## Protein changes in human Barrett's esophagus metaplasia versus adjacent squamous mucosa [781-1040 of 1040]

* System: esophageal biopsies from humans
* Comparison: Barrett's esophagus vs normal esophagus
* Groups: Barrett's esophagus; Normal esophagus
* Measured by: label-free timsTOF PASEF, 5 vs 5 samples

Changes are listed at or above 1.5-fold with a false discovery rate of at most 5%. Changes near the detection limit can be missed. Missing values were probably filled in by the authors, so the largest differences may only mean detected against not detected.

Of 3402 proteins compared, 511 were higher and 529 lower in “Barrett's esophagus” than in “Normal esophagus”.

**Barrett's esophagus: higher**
Gene,Description,Fold change,q
ALDH1B1,"Aldehyde dehydrogenase X, mitochondrial",1.9x,0.05
MOB1B,MOB kinase activator 1B,1.9x,0.02
PFDN6,Prefoldin subunit 6,1.9x,0.05
LHPP,Phospholysine phosphohistidine inorganic pyrophosphate phosphatase,1.9x,0.03
RCN1,Reticulocalbin-1,1.9x,0.03
HMGB3,High mobility group protein B3,1.9x,0.04
GPX1,Glutathione peroxidase 1,1.9x,0.03
ESD,S-formylglutathione hydrolase,1.9x,0.02
GNAS,Guanine nucleotide-binding protein G(s) subunit alpha isoforms XLas,1.9x,0.03
NAXE,NAD(P)H-hydrate epimerase,1.9x,0.03
PRRC1,Protein PRRC1,1.9x,0.03
AOC1,Diamine oxidase [copper-containing],1.9x,0.05
NDUFA9,"NADH dehydrogenase [ubiquinone] 1 alpha subcomplex subunit 9, mitochondrial",1.9x,0.05
ARF5,ADP-ribosylation factor 5,1.9x,0.01
SYNM,Synemin,1.9x,0.04
PGM3,Phosphoacetylglucosamine mutase,1.9x,0.04
COPG1,Coatomer subunit gamma-1,1.9x,0.02
GSDMB,Gasdermin-B,1.9x,0.02
ACSS2,"Acetyl-coenzyme A synthetase, cytoplasmic",1.9x,0.05
NDUFB6,NADH dehydrogenase [ubiquinone] 1 beta subcomplex subunit 6,1.9x,0.04
SCLY,Selenocysteine lyase,1.9x,0.009
PGM1,Phosphoglucomutase-1,1.9x,0.03
MCCC2,"Methylcrotonoyl-CoA carboxylase beta chain, mitochondrial",1.9x,0.05
DERL1,Derlin-1,1.9x,0.008
RRP9,U3 small nucleolar RNA-interacting protein 2,1.9x,0.03
HKDC1,Hexokinase HKDC1,1.9x,0.02
ATP8B1,Phospholipid-transporting ATPase IC,1.9x,0.02
NCOA5,Nuclear receptor coactivator 5,1.9x,0.03
SORBS3,Vinexin,1.9x,0.04
ARHGDIB,Rho GDP-dissociation inhibitor 2,1.8x,0.04
PPIB,Peptidyl-prolyl cis-trans isomerase B,1.8x,0.02
CTSD,Cathepsin D,1.8x,0.03
SNU13,NHP2-like protein 1,1.8x,0.02
CARMIL1,F-actin-uncapping protein LRRC16A,1.8x,0.03
KIF5B,Kinesin-1 heavy chain,1.8x,0.02
EXOC1,Exocyst complex component 1,1.8x,0.02
MESD,LRP chaperone MESD,1.8x,0.02
SEPTIN2,Septin-2,1.8x,0.01
TMX3,Protein disulfide-isomerase TMX3,1.8x,0.05
NDUFS1,"NADH-ubiquinone oxidoreductase 75 kDa subunit, mitochondrial",1.8x,0.04
SLC25A11,Mitochondrial 2-oxoglutarate/malate carrier protein,1.8x,0.01
PARP1,Poly [ADP-ribose] polymerase 1,1.8x,0.03
HNRNPL,Heterogeneous nuclear ribonucleoprotein L,1.8x,0.02
TMED9,Transmembrane emp24 domain-containing protein 9,1.8x,0.02
CAPZA2,F-actin-capping protein subunit alpha-2,1.8x,0.03
ARPC2,Actin-related protein 2/3 complex subunit 2,1.8x,0.05
CORO1A,Coronin-1A,1.8x,0.02
CCDC168,Leucine-rich repeat transmembrane protein CCDC168,1.8x,0.03
SRPRB,Signal recognition particle receptor subunit beta,1.8x,0.02
LPCAT4,Lysophospholipid acyltransferase LPCAT4,1.8x,0.04
CLPP,"ATP-dependent Clp protease proteolytic subunit, mitochondrial",1.8x,0.05
EFTUD2,116 kDa U5 small nuclear ribonucleoprotein component,1.8x,0.04
SCCPDH,Saccharopine dehydrogenase-like oxidoreductase,1.8x,0.03
USP47,Ubiquitin carboxyl-terminal hydrolase 47,1.8x,0.04
METAP2,Methionine aminopeptidase 2,1.8x,0.03
MBNL1,Muscleblind-like protein 1,1.8x,0.03
BOLA2,BolA-like protein 2,1.8x,0.03
QDPR,Dihydropteridine reductase,1.8x,0.02
HMGB1,High mobility group protein B1,1.7x,0.04
SHPK,Sedoheptulokinase,1.7x,0.04
MRPL11,Large ribosomal subunit protein uL11m,1.7x,0.03
ACTR2,Actin-related protein 2,1.7x,0.03
NUP210,Nuclear pore membrane glycoprotein 210,1.7x,0.03
RMDN3,Regulator of microtubule dynamics protein 3,1.7x,0.02
ECH1,"Delta(3,5)-Delta(2,4)-dienoyl-CoA isomerase, mitochondrial",1.7x,0.03
PMM2,Phosphomannomutase 2,1.7x,0.04
PSMD5,26S proteasome non-ATPase regulatory subunit 5,1.7x,0.03
SSR4,Translocon-associated protein subunit delta,1.7x,0.02
NPC2,NPC intracellular cholesterol transporter 2,1.7x,0.04
SURF4,Surfeit locus protein 4,1.7x,0.03
ARL6IP5,PRA1 family protein 3,1.7x,0.03
VPS16,Vacuolar protein sorting-associated protein 16 homolog,1.7x,0.02
DTX3L,E3 ubiquitin-protein ligase DTX3L,1.7x,0.01
ATP5MG,"ATP synthase F(0) complex subunit g, mitochondrial",1.7x,0.04
ITGAV,Integrin alpha-V,1.7x,0.04
PYCR2,Pyrroline-5-carboxylate reductase 2,1.7x,0.03
ARFIP1,Arfaptin-1,1.7x,0.04
NDUFA7,NADH dehydrogenase [ubiquinone] 1 alpha subcomplex subunit 7,1.7x,0.05
IGF2BP2,Insulin-like growth factor 2 mRNA-binding protein 2,1.7x,0.04
TSR1,Pre-rRNA-processing protein TSR1 homolog,1.7x,0.04
SHTN1,Shootin-1,1.7x,0.04
LGALS3,Galectin-3,1.7x,0.05
EIF4A2,Eukaryotic initiation factor 4A-II,1.7x,0.03
ETFA,"Electron transfer flavoprotein subunit alpha, mitochondrial",1.7x,0.02
COX5B,"Cytochrome c oxidase subunit 5B, mitochondrial",1.7x,0.04
PIP4K2A,Phosphatidylinositol 5-phosphate 4-kinase type-2 alpha,1.6x,0.05
GIPC2,PDZ domain-containing protein GIPC2,1.6x,0.04
GSR,"Glutathione reductase, mitochondrial",1.6x,0.02
RAB21,Ras-related protein Rab-21,1.6x,0.04
ARHGDIA,Rho GDP-dissociation inhibitor 1,1.6x,0.05
SEC13,Protein SEC13 homolog,1.6x,0.02
HNRNPA3,Heterogeneous nuclear ribonucleoprotein A3,1.6x,0.02
GCC2,GRIP and coiled-coil domain-containing protein 2,1.6x,0.04
LSM4,U6 snRNA-associated Sm-like protein LSm4,1.6x,0.04
DNM2,Dynamin-2,1.6x,0.04
CAP1,Adenylyl cyclase-associated protein 1,1.6x,0.02
LMNA,Prelamin-A/C,1.6x,0.03
USO1,General vesicular transport factor p115,1.6x,0.04
TMED5,Transmembrane emp24 domain-containing protein 5,1.6x,0.05
PIGS,GPI-anchor transamidase component PIGS,1.6x,0.05
ACADM,"Medium-chain specific acyl-CoA dehydrogenase, mitochondrial",1.6x,0.04
ERP44,Endoplasmic reticulum resident protein 44,1.6x,0.04
DCTPP1,dCTP pyrophosphatase 1,1.6x,0.04
HNRNPD,Heterogeneous nuclear ribonucleoprotein D0,1.6x,0.03
ARCN1,Coatomer subunit delta,1.6x,0.02
MARS1,"Methionine--tRNA ligase, cytoplasmic",1.6x,0.04
SQOR,"Sulfide:quinone oxidoreductase, mitochondrial",1.6x,0.03
NSF,Vesicle-fusing ATPase,1.6x,0.05
TSN,Translin,1.6x,0.04
NT5C3A,Cytosolic 5'-nucleotidase 3A,1.6x,0.04
DNAJC1,DnaJ homolog subfamily C member 1,1.6x,0.05
CARS1,"Cysteine--tRNA ligase, cytoplasmic",1.6x,0.05
MRPL3,Large ribosomal subunit protein uL3m,1.6x,0.03
PSMA5,Proteasome subunit alpha type-5,1.6x,0.05
MKI67,Proliferation marker protein Ki-67,1.5x,0.05
ANP32E,Acidic leucine-rich nuclear phosphoprotein 32 family member E,1.5x,0.03
HDLBP,Vigilin,1.5x,0.03
ETFB,Electron transfer flavoprotein subunit beta,1.5x,0.04
RABL3,Rab-like protein 3,1.5x,0.05
P4HB,Protein disulfide-isomerase,1.5x,0.04
SFT2D3,Vesicle transport protein SFT2C,1.5x,0.04

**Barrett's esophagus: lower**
Gene,Protein name,Fold change,q
SNRNP200,U5 small nuclear ribonucleoprotein 200 kDa helicase,2x,0.02
WIPF2,WAS/WASL-interacting protein family member 2,2x,0.03
VPS37B,Vacuolar protein sorting-associated protein 37B,2x,0.02
LRP1,Prolow-density lipoprotein receptor-related protein 1,2x,0.05
NIPSNAP1,Protein NipSnap homolog 1,2x,0.007
DBNL,Drebrin-like protein,2x,0.005
ENDOU,Uridylate-specific endoribonuclease,2x,0.02
SNRPE,Small nuclear ribonucleoprotein E,2x,0.05
PDCL3,Phosducin-like protein 3,2x,0.02
ENY2,Transcription and mRNA export factor ENY2,2x,0.02
EEF1G,Elongation factor 1-gamma,2x,0.02
TMOD3,Tropomodulin-3,2x,0.01
TXNDC17,Thioredoxin domain-containing protein 17,2x,0.01
PGAM1,Phosphoglycerate mutase 1,2x,0.02
PIN4,Peptidyl-prolyl cis-trans isomerase NIMA-interacting 4,2x,0.01
KIAA1671,Uncharacterized protein KIAA1671,2x,0.05
SHROOM2,Protein Shroom2,2x,0.02
PPP2R2A,Serine/threonine-protein phosphatase 2A 55 kDa regulatory subunit B alpha isoform,2x,0.03
GUSB,Beta-glucuronidase,2x,0.02
AKT1S1,Proline-rich AKT1 substrate 1,2x,0.006
TJP1,Tight junction protein 1,2x,0.03
GAPVD1,GTPase-activating protein and VPS9 domain-containing protein 1,1.9x,0.02
SBF1,Myotubularin-related protein 5,1.9x,0.02
CHMP2B,Charged multivesicular body protein 2b,1.9x,0.02
EEA1,Early endosome antigen 1,1.9x,0.04
RELCH,RAB11-binding protein RELCH,1.9x,0.04
PNN,Pinin,1.9x,0.04
MTRES1,Mitochondrial transcription rescue factor 1,1.9x,0.04
PCMT1,Protein-L-isoaspartate(D-aspartate) O-methyltransferase,1.9x,0.04
ROCK1,Rho-associated protein kinase 1,1.9x,0.02
MALT1,Mucosa-associated lymphoid tissue lymphoma translocation protein 1,1.9x,0.05
ABCD3,ATP-binding cassette sub-family D member 3,1.9x,0.02
SRXN1,Sulfiredoxin-1,1.9x,0.03
PITHD1,PITH domain-containing protein 1,1.9x,0.04
GM2A,Ganglioside GM2 activator,1.9x,0.02
STAP2,Signal-transducing adaptor protein 2,1.9x,0.02
HEXB,Beta-hexosaminidase subunit beta,1.9x,0.05
CGN,Cingulin,1.9x,0.05
MINDY1,Ubiquitin carboxyl-terminal hydrolase MINDY-1,1.9x,0.02
GPAT3,Glycerol-3-phosphate acyltransferase 3,1.9x,0.01
TPT1,Translationally-controlled tumor protein,1.9x,0.01
CAPN1,Calpain-1 catalytic subunit,1.9x,0.02
FER1L6,Fer-1-like protein 6,1.9x,0.04
SLC25A1,"Tricarboxylate transport protein, mitochondrial",1.9x,0.04
DTD1,D-aminoacyl-tRNA deacylase 1,1.9x,0.02
TGOLN2,Trans-Golgi network integral membrane protein 2,1.9x,0.02
CTSB,Cathepsin B,1.9x,0.02
TPD52L1,Tumor protein D53,1.9x,0.02
FAM83B,Protein FAM83B,1.9x,0.03
RPL31,Large ribosomal subunit protein eL31,1.9x,0.01
ADAR,Double-stranded RNA-specific adenosine deaminase,1.8x,0.05
EGLN1,Egl nine homolog 1,1.8x,0.03
RPL28,Large ribosomal subunit protein eL28,1.8x,0.03
EEF1B2,Elongation factor 1-beta,1.8x,0.03
MICALL1,MICAL-like protein 1,1.8x,0.04
LUZP1,Leucine zipper protein 1,1.8x,0.04
PROM2,Prominin-2,1.8x,0.04
MEAK7,MTOR-associated protein MEAK7,1.8x,0.01
SORT1,Sortilin,1.8x,0.02
YTHDF3,YTH domain-containing family protein 3,1.8x,0.03
RUVBL1,RuvB-like 1,1.8x,0.03
PABPC1,Polyadenylate-binding protein 1,1.8x,0.02
APPL1,DCC-interacting protein 13-alpha,1.8x,0.03
FASN,Fatty acid synthase,1.8x,0.04
ATP6V1H,V-type proton ATPase subunit H,1.8x,0.02
UNC45A,Protein unc-45 homolog A,1.8x,0.03
FAM162A,Protein FAM162A,1.8x,0.04
DDX6,Probable ATP-dependent RNA helicase DDX6,1.8x,0.03
MPRIP,Myosin phosphatase Rho-interacting protein,1.8x,0.03
AFDN,Afadin,1.8x,0.04
IMPA2,Inositol monophosphatase 2,1.8x,0.03
JUNB,Transcription factor JunB,1.8x,0.02
PHACTR4,Phosphatase and actin regulator 4,1.8x,0.03
HK1,Hexokinase-1,1.8x,0.03
QNG1,Queuosine 5'-phosphate N-glycosylase/hydrolase,1.8x,0.04
TRA2A,Transformer-2 protein homolog alpha,1.8x,0.04
FKBP1A,Peptidyl-prolyl cis-trans isomerase FKBP1A,1.8x,0.04
TNXB,Tenascin-X,1.7x,0.05
CSNK1A1,Casein kinase I isoform alpha,1.7x,0.03
ENO1,Alpha-enolase,1.7x,0.02
FXN,"Frataxin, mitochondrial",1.7x,0.01
DDB2,DNA damage-binding protein 2,1.7x,0.01
RPL8,Large ribosomal subunit protein uL2,1.7x,0.03
ZCCHC8,Zinc finger CCHC domain-containing protein 8,1.7x,0.04
PPP2R5A,Serine/threonine-protein phosphatase 2A 56 kDa regulatory subunit alpha isoform,1.7x,0.03
GGCX,Vitamin K-dependent gamma-carboxylase,1.7x,0.04
TRIR,Telomerase RNA component interacting RNase,1.7x,0.01
FKBP8,Peptidyl-prolyl cis-trans isomerase FKBP8,1.7x,0.03
PRKDC,DNA-dependent protein kinase catalytic subunit,1.7x,0.05
ABCC3,ATP-binding cassette sub-family C member 3,1.7x,0.03
TOMM20,Mitochondrial import receptor subunit TOM20 homolog,1.7x,0.05
PLIN3,Perilipin-3,1.7x,0.04
NMT1,Glycylpeptide N-tetradecanoyltransferase 1,1.7x,0.04
NAPA,Alpha-soluble NSF attachment protein,1.7x,0.03
CLTC,Clathrin heavy chain 1,1.7x,0.04
PKM,Pyruvate kinase PKM,1.7x,0.03
HBS1L,HBS1-like protein,1.7x,0.03
NDUFAF2,NADH dehydrogenase [ubiquinone] 1 alpha subcomplex assembly factor 2,1.7x,0.03
CAND1,Cullin-associated NEDD8-dissociated protein 1,1.7x,0.04
SH3GLB1,Endophilin-B1,1.7x,0.03
ARHGEF11,Rho guanine nucleotide exchange factor 11,1.7x,0.03
CMBL,Carboxymethylenebutenolidase homolog,1.7x,0.02
HSPA4,Heat shock 70 kDa protein 4,1.7x,0.03
SEC23A,Protein transport protein Sec23A,1.7x,0.04
RDX,Radixin,1.7x,0.04
USP39,Ubiquitin carboxyl-terminal hydrolase 39,1.6x,0.03
ARPC5L,Actin-related protein 2/3 complex subunit 5-like protein,1.6x,0.03
PSMB6,Proteasome subunit beta type-6,1.6x,0.04
SSBP1,"Single-stranded DNA-binding protein, mitochondrial",1.6x,0.03
BORCS5,BLOC-1-related complex subunit 5,1.6x,0.03
ARHGEF10L,Rho guanine nucleotide exchange factor 10-like protein,1.6x,0.03
ABCA13,ATP-binding cassette sub-family A member 13,1.6x,0.04
CDH3,Cadherin-3,1.6x,0.02
EIF3B,Eukaryotic translation initiation factor 3 subunit B,1.6x,0.03
PSMD3,26S proteasome non-ATPase regulatory subunit 3,1.6x,0.05
WDR44,WD repeat-containing protein 44,1.6x,0.04
TAX1BP3,Tax1-binding protein 3,1.6x,0.02
VTI1A,Vesicle transport through interaction with t-SNAREs homolog 1A,1.6x,0.02
SGPL1,Sphingosine-1-phosphate lyase 1,1.6x,0.05
RPSA,Small ribosomal subunit protein uS2,1.6x,0.03
ZNF326,DBIRD complex subunit ZNF326,1.6x,0.04
NSFL1C,NSFL1 cofactor p47,1.6x,0.03
NSUN2,RNA cytosine C(5)-methyltransferase NSUN2,1.6x,0.05
EIF3K,Eukaryotic translation initiation factor 3 subunit K,1.6x,0.04
PSME3IP1,PSME3-interacting protein,1.6x,0.03
MAP4,Microtubule-associated protein 4,1.6x,0.04
RPS17,Small ribosomal subunit protein eS17,1.6x,0.03
ADGRL2,Adhesion G protein-coupled receptor L2,1.6x,0.04
SLC5A5,Sodium/iodide cotransporter,1.6x,0.04
PTGES3,Prostaglandin E synthase 3,1.6x,0.05
EIF5A,Eukaryotic translation initiation factor 5A-1,1.6x,0.03
PTK6,Protein-tyrosine kinase 6,1.6x,0.04
RPLP0,Large ribosomal subunit protein uL10,1.6x,0.05
ANKRD36,Ankyrin repeat domain-containing protein 36A,1.6x,0.03
CHMP2A,Charged multivesicular body protein 2a,1.6x,0.04
DUSP23,Dual specificity protein phosphatase 23,1.5x,0.04
RPS3,Small ribosomal subunit protein uS3,1.5x,0.05
RPL29,Large ribosomal subunit protein eL29,1.5x,0.04
PPP2R1A,Serine/threonine-protein phosphatase 2A 65 kDa regulatory subunit A alpha isoform,1.5x,0.03